== LOC100273230 (Dirigent protein), Zea mays ==

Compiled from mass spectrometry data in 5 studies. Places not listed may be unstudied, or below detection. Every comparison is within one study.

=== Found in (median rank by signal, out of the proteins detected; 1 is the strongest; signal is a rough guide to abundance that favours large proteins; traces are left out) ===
* root — no. 400 of 3100 (2 studies, 130 to 680)
* root (Zea mays with Herbaspirillum seropedicae) — no. 230 of 1000 (1 study)

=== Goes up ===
* leaves of popcorn (Zea mays) inbred plants at V4 stage inoculated with Bipolaris maydis | SLB-resistant line L66 vs susceptible line L51, 4 days after B. maydis inoculation | 7.5× (n=3)
* RuBisCO-depleted leaf extracts of maize inbred B73 | drought (10 days) vs well-watered, in inbred B73 | 2.3× (n=3)